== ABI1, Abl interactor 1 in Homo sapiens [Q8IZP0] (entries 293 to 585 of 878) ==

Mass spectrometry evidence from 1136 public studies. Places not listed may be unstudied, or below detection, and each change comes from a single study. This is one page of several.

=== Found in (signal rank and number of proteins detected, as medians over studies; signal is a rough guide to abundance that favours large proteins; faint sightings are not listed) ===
MOLM-13 cells [no. 2000 of 5800 (3 studies, 1500 to 2600)]
colorectal tumor [no. 1900 of 5100 (4 studies, 1500 to 3000)]
SaOS-2 cells [no. 2000 of 5400 (2 studies, 1600 to 2300)]
MKN45 cells [no. 1300 of 2400 (1 study)]
pancreas [no. 2100 of 6200 (3 studies, 1200 to 2100)]
LS180 cells [no. 2800 of 11000 (1 study)]
THP-1 cells [no. 1900 of 5000 (16 studies, middle half 1300 to 2100)]
KMS-34 cells [no. 1800 of 4700 (1 study)]
Huh7 cells [no. 2300 of 7200 (9 studies, middle half 1700 to 3000)]
HAP1 cells [no. 2300 of 7100 (10 studies, middle half 1900 to 2600)]
exocrine pancreas [no. 2000 of 5800 (2 studies, 1400 to 2700)]
surgical drain fluid [no. 1100 of 1700 (1 study)]
T cells [no. 1700 of 4000 (5 studies, 1500 to 2200)]
SK-MEL-28 cells [no. 2200 of 7000 (2 studies, 2000 to 2500)]
SW1463 cells [no. 2500 of 8600 (1 study)]
K562 cells [no. 2100 of 6200 (19 studies, middle half 1800 to 2900)]
OE19 cells [no. 1500 of 3200 (1 study)]
SNU-387 cells [no. 2100 of 6300 (2 studies, 1500 to 2700)]
HMC3 cells [no. 2400 of 8100 (2 studies, 1800 to 3000)]
metastatic pancreatic ductal adenocarcinoma tumor [no. 2200 of 7000 (1 study)]
DKFZ-BT40 cells [no. 2000 of 5600 (1 study)]
SK-N-SH cells (Homo sapiens with Severe acute respiratory syndrome coronavirus 2) [no. 1800 of 4600 (1 study)]
bronchoalveolar lavage fluid [no. 1200 of 2000 (3 studies, 960 to 1300)]
skin-derived mast cells [no. 1700 of 4100 (1 study)]
DKFZ-BT66 cells [no. 2100 of 5700 (1 study)]
PEER cells [no. 1600 of 3400 (1 study)]
BxPC-3 cells [no. 1600 of 3400 (2 studies)]
meibomian gland carcinoma cells [no. 1700 of 3800 (1 study)]
HFFF2 cells [no. 2200 of 6700 (1 study)]
PC-3 cells [no. 2200 of 6400 (7 studies, 1200 to 3200)]
HPAF-II cells [no. 1600 of 3400 (2 studies, 890 to 2300)]
MCF-7 cells [no. 1900 of 4800 (28 studies, middle half 1700 to 2400)]
RT-112 cells [no. 1400 of 2600 (2 studies, 1200 to 1600)]
MV4-11 cells [no. 2200 of 6300 (6 studies, 1500 to 3900)]
conventional CD4+ T cells [no. 1500 of 3000 (1 study)]
colon organoids [no. 2000 of 5400 (2 studies, 1700 to 2300)]
NCI-H292 cells [no. 1200 of 2000 (1 study)]
AMO-1 cells [no. 2000 of 5300 (1 study)]
cardiac fibroblasts [no. 1600 of 3200 (2 studies, 1500 to 1600)]
HEK293 cells [no. 2100 of 6000 (43 studies, middle half 1800 to 2500)]
BJ fibroblasts [no. 1400 of 2500 (1 study)]
HGEK-16 gingival keratinocytes [no. 1500 of 3100 (1 study)]
H1299 cells [no. 2400 of 7300 (3 studies, 2000 to 2700)]
lung [no. 1800 of 4000 (6 studies, 1600 to 3300)]
A-498 cells [no. 2000 of 5300 (2 studies, 1800 to 2200)]
osteosarcoma cells [no. 2300 of 7100 (1 study)]
fibroblasts [no. 2300 of 6800 (5 studies, 930 to 3400)]
LOUCY cells [no. 1700 of 3600 (1 study)]
HPB-ALL cells [no. 1600 of 3200 (1 study)]
GP2d cells [no. 2200 of 6200 (1 study)]
PLB-985 cells [no. 2100 of 5900 (1 study)]
lung tumor [no. 1900 of 4700 (5 studies, 1600 to 3000)]
MEL202 R625G-DEG cells [no. 2500 of 7900 (1 study)]
CD4+ T cells [no. 2500 of 7700 (2 studies, 1600 to 3300)]
ECRF24 cells [no. 1600 of 3300 (1 study)]
right atrium [no. 2000 of 5200 (2 studies, 1500 to 2600)]
amnion [no. 1300 of 2100 (1 study)]
RPE1 cells [no. 1900 of 4600 (3 studies, 1700 to 2400)]
thyroid gland [no. 1800 of 4100 (2 studies, 1500 to 2100)]
HFF-1 cells [no. 1900 of 4700 (4 studies, 1500 to 2500)]
valve interstitial cells [no. 2400 of 7600 (1 study)]
HT-1080 cells [no. 2000 of 5000 (5 studies, 1600 to 3300)]
OCI-AML5 cells [no. 2200 of 5900 (1 study)]
SU.86.86 cells [no. 2500 of 7900 (1 study)]
colon mucosa [no. 1700 of 3700 (4 studies, 1600 to 2200)]
testis [no. 2100 of 5700 (1 study)]
SupT1 cells [no. 1400 of 2300 (1 study)]
AML blasts [no. 2200 of 5800 (2 studies, 1900 to 2400)]
nasal epithelium ALI culture [no. 1900 of 4300 (1 study)]
RPTEC/TERT1 cells [no. 1600 of 3300 (2 studies, 1400 to 1900)]
LM2 cells [no. 2400 of 7400 (1 study)]
HEL92.1.7 cells [no. 2200 of 5800 (1 study)]
proximal tubular epithelial cells [no. 2300 of 6400 (1 study)]
epidermis [no. 1300 of 2200 (2 studies, 1100 to 1600)]
OECM-1 cells [no. 2300 of 6700 (1 study)]
HEK293T cells (Homo sapiens with Severe acute respiratory syndrome coronavirus 2) [no. 2100 of 5200 (1 study)]
N/TERT-1 keratinocytes [no. 2400 of 6900 (1 study)]
T-REx-293 cells [no. 2400 of 7100 (2 studies, 2200 to 2600)]
Calu-3 cells (Homo sapiens with Severe acute respiratory syndrome coronavirus 2) [no. 2500 of 7400 (4 studies, 2300 to 2800)]
RPMI-8226 cells [no. 2200 of 6200 (2 studies, 2100 to 2400)]
ES-2 cells [no. 2000 of 4800 (1 study)]
diffuse intrinsic pontine glioma cells [no. 1600 of 3300 (1 study)]
CCRF-CEM cells [no. 1700 of 3600 (1 study)]
liver sinusoidal endothelial cells [no. 2400 of 6800 (1 study)]
HEK293 Flp-In cells [no. 2600 of 8400 (1 study)]
SW480 cells [no. 2400 of 6900 (7 studies, 2100 to 2900)]
SW48 cells [no. 1700 of 3400 (1 study)]
myotubes [no. 1700 of 3700 (2 studies, 1600 to 1900)]
SK-HEP-1 cells [no. 1700 of 3600 (1 study)]
honeycomb cyst airway [no. 1700 of 3500 (1 study)]
H460 cells [no. 2300 of 6500 (1 study)]
granulosa cells [no. 1800 of 4000 (4 studies, 1700 to 2300)]
medulloblastoma [no. 2500 of 7700 (2 studies, 2000 to 3000)]
colon [no. 1900 of 4400 (7 studies, 800 to 2000)]
HEK293T cells [no. 2200 of 5800 (33 studies, middle half 1900 to 2400)]
small airway [no. 1500 of 2600 (1 study)]
iPSC-derived midbrain progenitor cells [no. 2400 of 6700 (1 study)]
HSB-2 cells [no. 1700 of 3300 (1 study)]
breast [no. 2200 of 5900 (3 studies, 1600 to 2500)]
SH-SY5Y cells [no. 2500 of 7500 (13 studies, middle half 2400 to 2900)]
spleen [no. 1700 of 3200 (1 study)]
patient-derived tumoroids [no. 2400 of 6600 (1 study)]
Calu-3 cells [no. 2500 of 7400 (2 studies, 2300 to 2800)]
HCA2 fibroblasts [no. 1300 of 2000 (1 study)]
T47D cells [no. 2000 of 4800 (5 studies, 1700 to 3500)]
SW480 and SW620 cells [no. 1800 of 3700 (1 study)]
pancreatic ductal adenocarcinoma xenograft (Homo sapiens with Mus musculus) [no. 1600 of 2800 (1 study)]
activated CD4+ T cells [no. 1700 of 3400 (1 study)]
pancreatic tumor epithelium [no. 1700 of 3200 (1 study)]
thrombus [no. 1400 of 2300 (1 study)]
iPSC-derived cardiomyocytes [no. 2000 of 4600 (6 studies, 1200 to 3800)]
OCI-AML3 cells [no. 1900 of 4300 (3 studies, 1100 to 2000)]
AC16 cells [no. 2400 of 6500 (2 studies, 1700 to 3000)]
iPSC-derived astrocytes [no. 2400 of 6800 (4 studies, 1200 to 4300)]
BeWo b30 cells [no. 1900 of 4000 (1 study)]
Caco-2 cells (Homo sapiens with Severe acute respiratory syndrome coronavirus 2) [no. 2100 of 5100 (4 studies, 1900 to 2500)]
ACH-3P cells [no. 1500 of 2600 (1 study)]
infrarenal aorta [no. 1400 of 2300 (1 study)]
HFFF2 cells (Homo sapiens with Human betaherpesvirus 5) [no. 2400 of 6800 (1 study)]
colorectal adenoma [no. 2100 of 5200 (2 studies, 1800 to 2500)]
OVSAHO cells [no. 2100 of 5000 (1 study)]
limbal epithelial stem cells [no. 1900 of 4100 (1 study)]
AC16 cells (Homo sapiens with Severe acute respiratory syndrome coronavirus 2) [no. 2000 of 4400 (1 study)]
ARPE-19 cells [no. 2400 of 6600 (2 studies, 2000 to 2800)]
HMy2.C1R cells [no. 2600 of 7700 (1 study)]
podocytes [no. 1500 of 2700 (2 studies, 1500 to 1600)]
ileum [no. 1800 of 3500 (1 study)]
DLD-1 cells [no. 2000 of 4200 (8 studies, middle half 1900 to 2200)]
QH cells [no. 1800 of 3500 (1 study)]
OCI-AML2 cells [no. 2200 of 5200 (2 studies, 1900 to 2400)]
midbrain organoids [no. 2400 of 6300 (1 study)]
H226 cells [no. 1700 of 3100 (1 study)]
TIG-3 cells [no. 2500 of 6700 (1 study)]
HLE-B3 cells [no. 2100 of 4600 (1 study)]
stem cell-derived cardiomyocyte aggregates [no. 1900 of 4000 (1 study)]
nasal epithelium ALI culture (Homo sapiens with Severe acute respiratory syndrome coronavirus 2) [no. 2000 of 4300 (1 study)]
fibroblastic foci [no. 1600 of 2700 (1 study)]
bone marrow mesenchymal progenitor cells [no. 1800 of 3500 (1 study)]
UT-7 cells [no. 2300 of 5900 (1 study)]
MRC-5 cells [no. 2300 of 5900 (1 study)]
pericytes (Homo sapiens with Severe acute respiratory syndrome coronavirus 2) [no. 2400 of 6500 (1 study)]
blood [no. 1800 of 3400 (1 study)]
placental villi [no. 1700 of 3200 (1 study)]
HMEC-1 cells [no. 1800 of 3300 (1 study)]
AsPC-1 cells [no. 2200 of 5300 (2 studies, 1200 to 3300)]
air-liquid interface bronchial epithelial cultures (Homo sapiens with Rhinovirus C) [no. 1300 of 1900 (1 study)]
primary hepatocytes [no. 2200 of 5400 (2 studies, 2200 to 2300)]
skin [no. 1900 of 3700 (7 studies, 1100 to 2400)]
N/TERT keratinocytes [no. 2100 of 4700 (1 study)]
umbilical cord blood [no. 1400 of 2200 (1 study)]
MRC-5 cells (Homo sapiens with Simian adenovirus Y25 with Severe acute respiratory syndrome coronavirus 2) [no. 2400 of 5900 (1 study)]
coronary artery smooth muscle cells [no. 1800 of 3600 (2 studies, 1600 to 2100)]
brown adipocytes [no. 1700 of 3100 (1 study)]
colon cancer cells [no. 2400 of 6100 (1 study)]
cancer cell lines [no. 2600 of 6900 (2 studies, 2200 to 2900)]
bladder cancer cell lines [no. 2100 of 4900 (1 study)]
HT-29 cells [no. 2600 of 7100 (6 studies, 2000 to 2800)]
HFFF-TERT fibroblasts (Homo sapiens with human cytomegalovirus) [no. 2300 of 5800 (1 study)]
HCT116 cells [no. 2300 of 5800 (27 studies, middle half 2000 to 2600)]
Capan-2 cells [no. 2200 of 4900 (1 study)]
kidney organoids [no. 1900 of 3800 (2 studies, 1800 to 2000)]
HUVEC [no. 2500 of 6300 (6 studies, 1200 to 3500)]
HCC1937 cells [no. 2000 of 4100 (1 study)]
KARPAS-45 cells [no. 1800 of 3400 (1 study)]
OV231 cells [no. 2600 of 7200 (1 study)]
skeletal muscle myotubes [no. 1800 of 3400 (2 studies, 1800 to 1900)]
T24 cells [no. 2800 of 7700 (2 studies, 2100 to 3400)]
urinary bladder [no. 2100 of 4600 (1 study)]
SIG-M5 cells [no. 2400 of 5800 (1 study)]
LS1034 cells [no. 2800 of 7900 (1 study)]
kidney cortex [no. 2500 of 6200 (1 study)]
dental plaque (microbial community with Homo sapiens) [no. 1600 of 2500 (1 study)]
MDA-MB-231 cells [no. 2200 of 4700 (31 studies, middle half 2000 to 2300)]
143B cells [no. 2100 of 4500 (1 study)]
retinal pigment epithelium [no. 2700 of 7100 (1 study)]
trophectoderm-like cells [no. 2900 of 8600 (1 study)]
MDA-MB-468 cells [no. 2600 of 6700 (3 studies, 2200 to 2800)]
exocrine pancreas parenchyma [no. 2400 of 5900 (1 study)]
breast cell lines [no. 1500 of 2300 (1 study)]
cerebral organoids [no. 2600 of 6500 (6 studies, 1400 to 4000)]
cortical organoids [no. 2200 of 4900 (3 studies, 1900 to 2600)]
UM-UC-3 cells [no. 2300 of 5200 (1 study)]
prostate [no. 2200 of 4700 (2 studies, 1400 to 2900)]
MOLT-16 cells [no. 1800 of 3400 (1 study)]
prostate cancer cells [no. 2900 of 8400 (2 studies, 1400 to 4500)]
patient-derived glioblastoma cells [no. 2000 of 4100 (1 study)]
pancreatic cancer cell lines [no. 1900 of 3500 (1 study)]
HCCLM3 cells [no. 2400 of 5800 (1 study)]
pericytes (Homo sapiens with Human immunodeficiency virus 1 with Severe acute respiratory syndrome coronavirus 2) [no. 2600 of 6500 (1 study)]
iPSC-derived neurons [no. 2600 of 6800 (6 studies, 2100 to 4300)]
bone marrow stromal stem cells [no. 2000 of 3700 (1 study)]
LNCaP cells [no. 2600 of 6300 (5 studies, 2100 to 3800)]
LS174T cells [no. 2200 of 4700 (2 studies, 1900 to 2500)]
CD4+CCR6+ T cells [no. 2300 of 5000 (1 study)]
H4 neuroglioma cells [no. 1900 of 3500 (1 study)]
U937 cells [no. 2400 of 5400 (6 studies, 2000 to 3900)]
Panc-1 cells [no. 2600 of 6200 (6 studies, 1200 to 3700)]
HPAC cells [no. 2500 of 6100 (1 study)]
CD8+ T cell clones [no. 1700 of 2800 (1 study)]
H9 embryonic stem cells [no. 2200 of 4600 (1 study)]
IMR-90 cells [no. 2800 of 7500 (1 study)]
HepG2 cells [no. 2800 of 7000 (16 studies, middle half 2200 to 3500)]
MNT-1 cells [no. 2500 of 5800 (2 studies, 1900 to 3100)]
DAOY cells [no. 2500 of 5900 (2 studies, 2100 to 3000)]
ovarian carcinoma [no. 2200 of 4400 (1 study)]
ALL-SIL cells [no. 1900 of 3300 (1 study)]
left ventricle [no. 2400 of 5000 (5 studies, 2200 to 2500)]
Huh7 cells (Homo sapiens with Severe acute respiratory syndrome coronavirus 2) [no. 2200 of 4200 (1 study)]
olfactory mucosa [no. 1900 of 3300 (1 study)]
pancreatic duct-like organoids [no. 2400 of 5200 (2 studies, 1900 to 3000)]
trophectoderm stem cells [no. 1800 of 3000 (1 study)]
A1847 cells [no. 2200 of 4400 (1 study)]
SUM159PT cells [no. 2600 of 6000 (4 studies, 1500 to 3600)]
fibroblasts (Homo sapiens with human cytomegalovirus) [no. 2700 of 6600 (1 study)]
dental pulp stem cells [no. 2200 of 4400 (1 study)]
left atrium [no. 2500 of 5300 (1 study)]
sperm [no. 2400 of 5000 (1 study)]
ML-2 cells [no. 2600 of 5800 (1 study)]
SK-N-BE(2) cells [no. 2700 of 6600 (2 studies, 1800 to 3700)]
umbilical vein endothelial cells [no. 2600 of 5900 (3 studies, 990 to 2900)]
PSN1 cells [no. 3200 of 8900 (1 study)]
Caco-2 cells [no. 2400 of 4900 (6 studies, 1300 to 3600)]
NB4 cells [no. 2400 of 4900 (2 studies, 1500 to 3200)]
HPNE cells [no. 2400 of 4900 (1 study)]
A549 cells (Homo sapiens with Influenza A virus) [no. 2900 of 7100 (4 studies, 1700 to 4700)]
peripheral blood leukocytes [no. 2200 of 4100 (1 study)]
dermal microvascular endothelial cells [no. 2800 of 6700 (2 studies, 1800 to 3800)]
tumor [no. 2700 of 6200 (1 study)]
iPSC-derived cortical neurons [no. 2500 of 5500 (2 studies, 1400 to 3700)]
foreskin fibroblasts [no. 1900 of 3000 (3 studies, 1700 to 4600)]
LNCaP AI cells [no. 2800 of 6700 (1 study)]
H1792 cells [no. 1800 of 2900 (1 study)]
CD3+ T cells [no. 1900 of 3100 (1 study)]
brainstem organoids [no. 1900 of 3000 (1 study)]
NCI-H660 cells [no. 3400 of 9500 (1 study)]
blastocyst [no. 2600 of 5800 (1 study)]
SCC-25 cells [no. 2000 of 3300 (1 study)]
heart [no. 2300 of 4300 (2 studies)]
SD-1 cells [no. 2600 of 5700 (1 study)]
C3A cells [no. 2000 of 3400 (1 study)]
hepatocyte spheroids [no. 1900 of 3100 (2 studies, 1800 to 2100)]
telencephalic organoids [no. 2700 of 5900 (1 study)]
Ewing sarcoma xenograft tumors (Homo sapiens with Mus musculus) [no. 2600 of 5600 (1 study)]
Merkel cell carcinoma xenograft tumor (Homo sapiens with Mus musculus) [no. 3600 of 11000 (1 study)]
pancreatic stroma [no. 2600 of 5300 (1 study)]
KYSE-270 cells [no. 3200 of 8300 (1 study)]
glioblastoma stem cells [no. 1900 of 2900 (2 studies, 1700 to 2100)]
BT-474 cells [no. 2700 of 5800 (4 studies, 1800 to 3700)]
A549 cells (Homo sapiens with Simian adenovirus Y25 with Severe acute respiratory syndrome coronavirus 2) [no. 2800 of 6400 (1 study)]
293T cells [no. 2000 of 3200 (1 study)]
A673 cells [no. 2700 of 5900 (2 studies)]
sonicate fluid [no. 1800 of 2700 (1 study)]
WPMY-1 cells [no. 2000 of 3100 (1 study)]
NCI-H838 cells [no. 2000 of 3100 (1 study)]
Tig120 fibroblasts [no. 2100 of 3500 (1 study)]
HFF-1 cells (Homo sapiens with Monkeypox virus) [no. 2000 of 3000 (1 study)]
U1 cells (Homo sapiens with Human immunodeficiency virus 1) [no. 2900 of 6400 (1 study)]
A375 cells [no. 2800 of 6000 (12 studies, middle half 2400 to 3100)]
anterior lens capsule [no. 2600 of 5500 (1 study)]
placenta barrier model [no. 3000 of 7000 (1 study)]
thymus [no. 2000 of 3100 (1 study)]
LP-1 cells [no. 3200 of 8100 (1 study)]
pancreatic tumor [no. 3100 of 7600 (3 studies, 1600 to 3300)]
MDA-MB-415 cells [no. 2300 of 4000 (1 study)]
ovarian clear cell carcinoma cells [no. 2800 of 6100 (1 study)]
brain organoids (Homo sapiens with Oropouche virus) [no. 2600 of 5200 (1 study)]
A375R cells [no. 2700 of 5600 (1 study)]
hematopoietic stem cells [no. 2100 of 3500 (1 study)]
low-density neutrophils [no. 2100 of 3200 (1 study)]
SQ20B cells [no. 2100 of 3200 (1 study)]
SiHa cells (Homo sapiens with Human papillomavirus type 16) [no. 2300 of 3900 (1 study)]
A549-ACE2 cells [no. 2700 of 5700 (3 studies, 1800 to 3500)]
Ewing sarcoma cells [no. 3100 of 7300 (1 study)]
thoracic aorta [no. 3000 of 6800 (1 study)]
HFFF-TERT fibroblasts (Homo sapiens with Human betaherpesvirus 5) [no. 3100 of 7000 (2 studies, 2800 to 3300)]
kidney tubulointerstitium [no. 3000 of 6800 (1 study)]
SEM cells [no. 3300 of 8100 (1 study)]
MKL-1 cells (Homo sapiens with Merkel cell polyomavirus) [no. 2300 of 3900 (1 study)]
A549-ACE2 cells (Homo sapiens with Severe acute respiratory syndrome coronavirus 2) [no. 2800 of 5700 (3 studies, 1800 to 3300)]
pericytes [no. 3000 of 6500 (1 study)]
lymphoma cell lines [no. 3500 of 9100 (1 study)]
cardiac organoids [no. 3000 of 6600 (1 study)]
heart left ventricle [no. 3000 of 6800 (2 studies, 2700 to 3400)]
lung microvascular endothelial cells [no. 2500 of 4600 (1 study)]
brain microvascular endothelial cells [no. 2600 of 4900 (5 studies, 2200 to 3500)]
UPMM3 cells [no. 2100 of 3200 (1 study)]
double-positive cells [no. 2800 of 5800 (1 study)]
MIA PaCa-2 cells [no. 2900 of 6100 (7 studies, 1900 to 4100)]
medulla oblongata [no. 2000 of 2900 (1 study)]
frontal lobe [no. 2000 of 3000 (1 study)]
SKM-1 cells [no. 2900 of 6000 (1 study)]
Mono-Mac-6 cells [no. 2900 of 6000 (1 study)]
colon submucosa/wall [no. 2100 of 3000 (1 study)]